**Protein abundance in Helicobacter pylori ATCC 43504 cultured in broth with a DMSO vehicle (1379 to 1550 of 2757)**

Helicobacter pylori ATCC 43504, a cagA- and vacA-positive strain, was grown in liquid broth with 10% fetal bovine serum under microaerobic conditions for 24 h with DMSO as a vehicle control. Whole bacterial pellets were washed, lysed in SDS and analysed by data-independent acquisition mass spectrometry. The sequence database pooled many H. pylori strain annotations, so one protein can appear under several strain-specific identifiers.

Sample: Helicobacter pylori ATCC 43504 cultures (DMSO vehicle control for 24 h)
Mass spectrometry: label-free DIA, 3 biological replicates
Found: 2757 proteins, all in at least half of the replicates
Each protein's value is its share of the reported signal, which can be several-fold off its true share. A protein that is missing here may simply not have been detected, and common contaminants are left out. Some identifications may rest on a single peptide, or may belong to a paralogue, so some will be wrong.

| rank | gene | accession | description | share (ppm) | detected in |
| --- | --- | --- | --- | --- | --- |
| 1379 | HPATCC43504_01121 | A0AAD1G3R2 | Farnesyl diphosphate synthase | 42 | 3/3 |
| 1380 | N203_01275 | T0FA79 |  | 42 | 3/3 |
| 1381 | ECB91_02660 | A0A438P108 | RNA polymerase sigma factor FliA | 42 | 3/3 |
| 1382 | A0A6M3YRX6 | A0A6M3YRX6 | urease | 42 | 3/3 |
| 1383 | F7218_05505 | A0A1Q4IQ51 | NAD(P)/FAD-dependent oxidoreductase | 42 | 3/3 |
| 1384 | L934_04680 | T2SGS9 | ABC transporter ATP-binding protein | 42 | 3/3 |
| 1385 | DD747_07500 | A0A496FUC2 | Type I restriction enzyme endonuclease subunit | 42 | 3/3 |
| 1386 | uppS | A0AAD1DAH4 | Isoprenyl transferase | 42 | 3/3 |
| 1387 | HPATCC43504_01066 | A0AAD1DC37 | Tat pathway signal protein | 42 | 3/3 |
| 1388 | HPHPP2_1313 | J0PH72 | protein adenylyltransferase | 42 | 3/3 |
| 1389 | tatC | O25701 | Sec-independent protein translocase protein TatC | 42 | 3/3 |
| 1390 | recN | A0AAD1D9Y4 | DNA repair protein RecN | 42 | 3/3 |
| 1391 | pepP | D7FEV6 | X-Pro aminopeptidase | 41 | 2/3 |
| 1392 | HPATCC43504_00324 | A0AAD1G3G2 | Sodium:calcium antiporter | 41 | 3/3 |
| 1393 | BIZ48_05345 | A0A1Q9J919 | Sodium-and chloride-dependent transporter | 41 | 3/3 |
| 1394 | HPATCC43504_01526 | A0AAD1G448 | SH3 domain-containing protein | 41 | 3/3 |
| 1395 | recR | T5DEK3 | Recombination protein RecR | 41 | 3/3 |
| 1396 | HPATCC43504_00024 | A0AAD1G352 | Bifunctionaldiaminohydroxyphosphoribosylaminopyr imidinedeaminase/5-amino-6-(5-phosphoribosylamino) uracilreductase | 41 | 3/3 |
| 1397 | ispE | E1Q4I7 | 4-diphosphocytidyl-2-C-methyl-D-erythritol kinase | 41 | 3/3 |
| 1398 | HPHPP1_0195 | I9VXP0 | Glycosyl transferase 4 family protein | 41 | 3/3 |
| 1399 | ureE | B5Z672 | Urease accessory protein UreE | 41 | 3/3 |
| 1400 | feoB | A0A438ZM21 | Ferrous iron transport protein B | 41 | 3/3 |
| 1401 | BB413_02140 | A0A2A6XFA1 | Pseudaminic acid synthase | 41 | 3/3 |
| 1402 | C2R76_02125 | A0A2T6UWJ1 | Acyl-CoA thioesterase | 40 | 3/3 |
| 1403 | HPAG1_1043 | Q1CSG2 | Putative lipopolysaccharide biosynthesis protein | 40 | 3/3 |
| 1404 | EDB76_07705 | A0A439C158 | TonB C-terminal domain-containing protein | 40 | 3/3 |
| 1405 | hsdM_1 | A0AAD1D9M5 | site-specific DNA-methyltransferase (adenine-specific) | 40 | 3/3 |
| 1406 | BZK19_01180 | A0A1V3ADY1 | Sodium:calcium antiporter | 40 | 3/3 |
| 1407 | HPATCC43504_01180 | A0AAD1G446 | DUF262 domain-containing protein | 40 | 3/3 |
| 1408 | gsiA | A0AAD1G4D9 | Glutathione import ATP-binding protein GsiA | 40 | 3/3 |
| 1409 | nnrE | T1UEI4 | NAD(P)H-hydrate epimerase | 40 | 3/3 |
| 1410 | fecA_3 | A0AAD1DC49 | Fe(3+) dicitrate transport protein FecAprecursor | 40 | 3/3 |
| 1411 | NCTC12823_01391 | A0A3S4ZKE4 | Nucleoside triphosphate pyrophosphatase | 40 | 3/3 |
| 1412 | HPATCC43504_01473 | A0AAD1DBT3 | Uncharacterized protein | 40 | 3/3 |
| 1413 | lolA | A0A438REB8 | Outer-membrane lipoprotein carrier protein | 39 | 3/3 |
| 1414 | N408_00855 | T5D5C2 | thioredoxin-dependent peroxiredoxin | 39 | 3/3 |
| 1415 | murA | A0A439BQI6 | UDP-N-acetylglucosamine 1-carboxyvinyltransferase | 39 | 3/3 |
| 1416 | N871_00195 | V6L9Z6 | Paralysed flagella protein (PflA) | 39 | 3/3 |
| 1417 | pflA | J0MFA0 | Paralysed flagella protein | 39 | 3/3 |
| 1418 | EC518_13130 | A0A438W9F5 | Polyribonucleotide nucleotidyltransferase | 39 | 3/3 |
| 1419 | dps | Q9ZMJ1 | DNA protection during starvation protein | 39 | 3/3 |
| 1420 | HP0394 | Q9ZIQ7 | Uncharacterized protein HP0394 | 39 | 3/3 |
| 1421 | EC578_06015 | A0A438ZV26 | YafQ family addiction module toxin | 39 | 3/3 |
| 1422 | trxA_1 | A0A0B2ENJ3 | Thioredoxin | 39 | 3/3 |
| 1423 | trpG | A0AAD1G3F3 | Anthranilate synthase component 2 | 39 | 3/3 |
| 1424 | BGL64_01200 | A0A293T7I2 | Aminopyrimidine aminohydrolase | 39 | 2/3 |
| 1425 | lpxB | A0AAD1G459 | Lipid-A-disaccharide synthase | 39 | 3/3 |
| 1426 | HPHPP23_0694 | J0FIM7 | Uncharacterized protein | 39 | 3/3 |
| 1427 | flhA | A0A6I4D2D9 | Flagellar biosynthesis protein FlhA | 39 | 3/3 |
| 1428 | HMPREF1401_01479 | A0AAV3IDI8 | Ribbon-helix-helix protein, CopG family | 38 | 3/3 |
| 1429 | ACM37_04585 | A0A0L0QZS3 | Dentin sialophosphopreproprotein | 38 | 3/3 |
| 1430 | rsmH | A0AAD1DCX1 | Ribosomal RNA small subunit methyltransferase H | 38 | 3/3 |
| 1431 | F7218_06040 | A0A7K1P138 | Glycosyltransferase family 4 protein | 38 | 2/3 |
| 1432 | C2R72_01965 | A0A2T6VSJ6 | Lytic murein transglycosylase | 38 | 3/3 |
| 1433 | HPATCC43504_00139 | A0AAD1DAB3 | Fibronectin-binding domain-containing protein | 38 | 3/3 |
| 1434 | uvrA | A0AAD1DB37 | UvrABC system protein A | 38 | 3/3 |
| 1435 | ATCC43526_ICEHptfs4a_02 | A0A060CUY0 | Uncharacterized protein | 38 | 3/3 |
| 1436 | BIZ48_03835 | A0A1Q9J9K8 | Molybdopterin synthase sulfur carrier subunit | 38 | 3/3 |
| 1437 | pseI | A0AAD1DDR6 | Pseudaminic acid synthase | 38 | 3/3 |
| 1438 | rpsO | A0A448UNP1 | Small ribosomal subunit protein uS15 | 38 | 3/3 |
| 1439 | pbpF | A0AAD1G3V9 | Penicillin-binding protein 1F | 38 | 3/3 |
| 1440 | hspA | G9HST5 | 10 kDa chaperonin | 37 | 3/3 |
| 1441 | HPATCC43504_00656 | A0AAD1G3B5 | Uncharacterized protein | 37 | 3/3 |
| 1442 | N199_04245 | A0AAV3JU34 | Lytic murein transglycosylase | 37 | 3/3 |
| 1443 | HPSH169_07100 | A0A0E0WE11 | Biopolymer transport protein | 37 | 3/3 |
| 1444 | HPSA50_1310 | T2SBX6 | Beta-ketoacyl synthase, N-terminal domain protein | 37 | 3/3 |
| 1445 | ispE | A0AAD1DC07 | 4-diphosphocytidyl-2-C-methyl-D-erythritol kinase | 37 | 3/3 |
| 1446 | queH | A0AAD1G397 | Epoxyqueuosine reductase QueH | 37 | 3/3 |
| 1447 | prfA | A0A439C659 | Peptide chain release factor 1 | 37 | 3/3 |
| 1448 | purB | A0A377IQ69 | Adenylosuccinate lyase | 37 | 3/3 |
| 1449 | HPATCC43504_01409 | A0AAD1DCS2 | DNA-protecting protein DprA | 37 | 3/3 |
| 1450 | HPNQ4053_0713 | J0J7G1 | Cell division FtsX domain protein | 37 | 3/3 |
| 1451 | B0X45_02095 | A0A2A6V6B4 | PDZ domain-containing protein | 37 | 3/3 |
| 1452 | nupC | O25792 | Nucleoside permease NupC | 36 | 3/3 |
| 1453 | smpB | B2UVI9 | SsrA-binding protein | 36 | 3/3 |
| 1454 | ECC23_00320 | A0A438RFF1 | site-specific DNA-methyltransferase (adenine-specific) | 36 | 3/3 |
| 1455 | K750_04310 | R4QJU6 | Heat shock protein HtpX | 36 | 3/3 |
| 1456 | B0X69_02450 | A0A0B2EJU0 | HlyC/CorC family transporter | 36 | 3/3 |
| 1457 | AA977_02275 | A0A1A9HGV1 | Cytosine-specific methyltransferase | 36 | 3/3 |
| 1458 | HPATCC43504_00670 | A0AAD1G3P9 | Energy transducer TonB | 36 | 3/3 |
| 1459 | HPATCC43504_01542 | A0AAD1G4F8 | Type III restriction enzyme, res subunit | 36 | 3/3 |
| 1460 | lptB | A0A5M8V7U8 | LPS export ABC transporter ATP-binding protein | 36 | 3/3 |
| 1461 | htpG | A0A6I4BZB7 | Chaperone protein HtpG | 36 | 3/3 |
| 1462 | accD | A0A0K9MQ96 | Acetyl-coenzyme A carboxylase carboxyl transferase subunit beta | 36 | 3/3 |
| 1463 | HPATCC43504_01339 | A0AAD1DCE5 | Metallophosphoesterase | 36 | 3/3 |
| 1464 | EC578_03030 | A0A438ZY71 | HAD family hydrolase | 36 | 3/3 |
| 1465 | HPATCC43504_01212 | A0AAD1G450 | Pyridoxal phosphate homeostasis protein | 36 | 3/3 |
| 1466 | hsdR_2 | A0AAD1DBN2 | Type I restriction enzyme endonuclease subunit | 36 | 3/3 |
| 1467 | HPATCC43504_01351 | A0AAD1DCH9 | Helicobacter outer membrane protein | 36 | 3/3 |
| 1468 | pncC | A0AAD1DB48 | Nicotinamide-nucleotide amidohydrolase PncC | 36 | 3/3 |
| 1469 | L933_01580 | T2SVB0 | Periplasmic protein | 35 | 3/3 |
| 1470 | mraW | J0QPH1 | Ribosomal RNA small subunit methyltransferase H | 35 | 3/3 |
| 1471 | gppA | A0AAD1G432 | Guanosine-5'-triphosphate,3'-diphosphatepyrophosphatase | 35 | 3/3 |
| 1472 | EPC80_01750 | A0A5M8WNF4 | HAMP domain-containing protein | 35 | 3/3 |
| 1473 | fliI | A0AAW4CQG3 | Flagellar protein export ATPase FliI | 35 | 3/3 |
| 1474 | HPATCC43504_01452 | A0AAD1G4C0 | Phosphatidylglycerol lysyltransferase C-terminal domain-containing protein | 35 | 3/3 |
| 1475 | HPSH169_07215 | A0A0E0WD94 | ABC transporter permease | 35 | 3/3 |
| 1476 | HPATCC43504_00052 | A0AAD1D9I2 | Tetratricopeptide repeat protein | 35 | 3/3 |
| 1477 | tcdA | A0AAD1G430 | tRNA threonylcarbamoyladenosine dehydratase | 35 | 3/3 |
| 1478 | EC518_05950 | A0A438XNN2 | Site-2 protease family protein | 35 | 3/3 |
| 1479 | dcuA | A0AAD1DB60 | C4-dicarboxylate transporter DcuA | 35 | 3/3 |
| 1480 | coaX | A0AAD1DBW5 | Type III pantothenate kinase | 35 | 3/3 |
| 1481 | C2R54_07780 | A0A2T6U202 | Conjugal transfer protein TrbB | 35 | 3/3 |
| 1482 | HK440_07115 | A0AAE7DUS0 | Glycosyltransferase family 9 protein | 35 | 3/3 |
| 1483 | BB425_07245 | A0A1A9H2G5 | Molybdopterin synthase sulfur carrier subunit | 34 | 2/3 |
| 1484 | fabF | F4D637 | 3-oxoacyl-[acyl-carrier-protein] synthase 2 | 34 | 3/3 |
| 1485 | ECC12_08085 | A0A438PN96 | HD family hydrolase | 34 | 3/3 |
| 1486 | ruvA | A0AAD1DBQ5 | Holliday junction branch migration complex subunit RuvA | 34 | 3/3 |
| 1487 | lysC | A0A2R4LEC0 | Aspartokinase | 34 | 3/3 |
| 1488 | nolK | B5Z6B1 | GDP-L-fucose synthase | 34 | 3/3 |
| 1489 | HPATCC43504_01223 | A0AAD1DD97 | Sporulation related domain protein | 34 | 3/3 |
| 1490 | HPATCC43504_00044 | A0AAD1DAA3 | ABC-2 family transporter protein | 34 | 3/3 |
| 1491 | punB | A0A377IT06 | Purine nucleoside phosphorylase | 34 | 3/3 |
| 1492 | N871_06860 | V6L6P2 | Aspartokinase | 34 | 3/3 |
| 1493 | AM496_00115 | A0A0J8H860 | Anti-sigma-28 factor, FlgM | 34 | 3/3 |
| 1494 | dppC | I9X3E8 | Dipeptide transport system permease protein | 34 | 3/3 |
| 1495 | HPATCC43504_00223 | A0AAD1G3A5 | Uncharacterized protein | 34 | 3/3 |
| 1496 | recR | E8QSB6 | Recombination protein RecR | 34 | 3/3 |
| 1497 | C2R60_06085 | A0A855VTH0 | Nickel cobalt outer membrane efflux protein | 34 | 3/3 |
| 1498 | rlmN | A0AAD1DCQ2 | Probable dual-specificity RNA methyltransferase RlmN | 34 | 3/3 |
| 1499 | RGC63_05905 | A0AAW9KEX8 | Outer membrane beta-barrel protein | 33 | 3/3 |
| 1500 | HPATCC43504_01388 | A0AAD1DDE0 | PD-(D/E)XK nuclease superfamily protein | 33 | 3/3 |
| 1501 | DDP44_06480 | A0A496EXA1 | Nucleoside triphosphate pyrophosphatase | 33 | 3/3 |
| 1502 | coaD | A0AAD1G2U0 | Phosphopantetheine adenylyltransferase | 33 | 3/3 |
| 1503 | rsmI | A0A6J3VC33 | Ribosomal RNA small subunit methyltransferase I | 33 | 3/3 |
| 1504 | C2R60_02850 | A0A2T6TBZ1 | Sigma-54-dependent Fis family transcriptional regulator | 33 | 3/3 |
| 1505 | HPAG1_1147 | Q1CS58 | ABC-transporter, ATP-binding domain | 33 | 3/3 |
| 1506 | HPOKI112_00260 | X2HWI9 | Hydrogenase assembly protein HupF | 33 | 3/3 |
| 1507 | ilvC | J0E0H8 | Ketol-acid reductoisomerase (NADP(+)) | 33 | 3/3 |
| 1508 | parA_2 | A0A060CQT6 | Chromosome partitioning protein | 33 | 3/3 |
| 1509 | HPATCC43504_00521 | A0AAD1G378 | Flagellar protein | 33 | 3/3 |
| 1510 | EC574_06460 | A0A438ZGX0 | Ferrochelatase | 33 | 3/3 |
| 1511 | HPATCC43504_00980 | A0AAD1DAW8 | IS701 family transposase | 33 | 3/3 |
| 1512 | B0X58_02770 | A0A4Y4X0S0 | ABC transporter ATP-binding protein | 33 | 3/3 |
| 1513 | HPATCC43504_00407 | A0AAD1DAV5 | Transposase | 33 | 3/3 |
| 1514 | recG | A0AAW9KPG8 | ATP-dependent DNA helicase RecG | 33 | 3/3 |
| 1515 | AA977_01415 | A0A1A9HDM2 | Membrane protein | 33 | 2/3 |
| 1516 | hemH | A0A438RXI7 | Ferrochelatase | 33 | 3/3 |
| 1517 | dxs | A0A439BQ28 | 1-deoxy-D-xylulose-5-phosphate synthase | 33 | 3/3 |
| 1518 | AA977_05965 | A0A1A9HFX0 | Anthranilate synthase subunit II | 33 | 3/3 |
| 1519 | A9XTD0 | A9XTD0 | Jhp0562-like glycosyltransferase | 33 | 3/3 |
| 1520 | HPSA_01355 | E8QV08 | Chlorohydrolase | 33 | 2/3 |
| 1521 | bamA | A0AAD1G3S7 | Outer membrane protein assembly factor BamA | 32 | 3/3 |
| 1522 | EC565_02505 | A0A438Z727 | ABC transporter ATP-binding protein | 32 | 3/3 |
| 1523 | HPATCC43504_01457 | A0AAD1DCI6 | Pimelyl-ACP methyl ester esterase BioV | 32 | 3/3 |
| 1524 | HPATCC43504_01460 | A0AAD1DBI2 | Mechanosensitive ion channel | 32 | 2/3 |
| 1525 | P741_003975 | A0A849NNV7 | Acetone carboxylase subunit alpha | 32 | 3/3 |
| 1526 | dapB | A0AAP9ADJ7 | 4-hydroxy-tetrahydrodipicolinate reductase | 32 | 3/3 |
| 1527 | appA | A0AAD1DAE5 | Oligopeptide-binding protein AppA | 32 | 3/3 |
| 1528 | HPATCC43504_00783 | A0AAD1DAT8 | DUF3971 domain-containing protein | 32 | 3/3 |
| 1529 | tgt | A0AAD1DDJ1 | Queuine tRNA-ribosyltransferase | 32 | 3/3 |
| 1530 | queC | A0AAD1G3T2 | 7-cyano-7-deazaguanine synthase | 32 | 3/3 |
| 1531 | NCTC12823_01106 | A0A448UQX7 | Cobalt-zinc-cadmium resistance protein | 32 | 3/3 |
| 1532 | HPIN_00470 | E8QDN5 | Threonine synthase | 32 | 3/3 |
| 1533 | HPATCC43504_00345 | A0AAD1DDQ2 | Inner membrane protein | 32 | 3/3 |
| 1534 | N409_01650 | T5DF50 | DUF3944 domain-containing protein | 32 | 3/3 |
| 1535 | AA973_03150 | A0A1A9H8Y8 | Diacylglycerol kinase | 32 | 3/3 |
| 1536 | glnQ | A0AAD1G3S4 | Glutamine transport ATP-binding protein GlnQ | 32 | 3/3 |
| 1537 | HPATCC43504_00566 | A0AAD1G391 | DNA polymerase III subunit delta | 31 | 3/3 |
| 1538 | aroK | A0AAD1DA45 | Shikimate kinase | 31 | 3/3 |
| 1539 | HPIN_01970 | E8QF71 | Recombination factor protein RarA | 31 | 3/3 |
| 1540 | F7204_00130 | A0AAW9WR21 | Fibronectin-binding domain-containing protein | 31 | 3/3 |
| 1541 | HPATCC43504_01106 | A0AAD1G3Q6 | Outer membrane protein | 31 | 3/3 |
| 1542 | gapA | A0AAD1DC40 | Glyceraldehyde-3-phosphate dehydrogenase | 31 | 3/3 |
| 1543 | pgsA | I9ZQ42 | CDP-diacylglycerol--glycerol-3-phosphate 3-phosphatidyltransferase | 31 | 3/3 |
| 1544 | C2R66_07115 | A0A2T6TH89 | Anaphase-promoting protein | 31 | 3/3 |
| 1545 | trpC | A0AAD1G3K0 | Multifunctional fusion protein | 31 | 3/3 |
| 1546 | mutS2 | A0AAD1DB92 | Endonuclease MutS2 | 31 | 3/3 |
| 1547 | HPPC_03855 | E1Q6Q4 | 5-formyltetrahydrofolate cyclo-ligase | 31 | 3/3 |
| 1548 | N203_03150 | T0DRE9 | urease | 31 | 3/3 |
| 1549 | waaF | A0A438NTG6 | lipopolysaccharide heptosyltransferase II | 31 | 3/3 |
| 1550 | gmhA | E8QS53 | Phosphoheptose isomerase | 31 | 3/3 |